Title: SAUSA300_2168 – AAA+ ATPase domain-containing protein in Staphylococcus aureus

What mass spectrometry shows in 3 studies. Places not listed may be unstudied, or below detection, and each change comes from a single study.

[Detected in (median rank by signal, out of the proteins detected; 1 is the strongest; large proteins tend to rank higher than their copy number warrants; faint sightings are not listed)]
  cultured cells  rank 1000 of 1900 (1 study)

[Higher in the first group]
  Staphylococcus aureus USA300 JE2 cultures in BHI broth | cefazolin (16 µg/mL) vs untreated | 3.9-fold (n=3)
  Staphylococcus aureus JE2 (MRSA) cultures grown on agar | growth in milk vs growth on BHI | quantified only in Milk (n=5)